**DG 18:2_22:0**

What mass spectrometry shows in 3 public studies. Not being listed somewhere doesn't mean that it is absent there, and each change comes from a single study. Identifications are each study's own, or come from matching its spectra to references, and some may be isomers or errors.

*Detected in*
bulb (Allium sativum)  1 study
fruit (Fragaria x ananassa)  1 study
stool (Homo sapiens)  1 study
leaf (Lactuca sativa)  1 study
fruit (Malus domestica)  1 study
liver (Mus musculus)  1 study
liver tumor (Mus musculus)  1 study
leaf (Ocimum basilicum)  1 study
fruit (Solanum lycopersicum)  1 study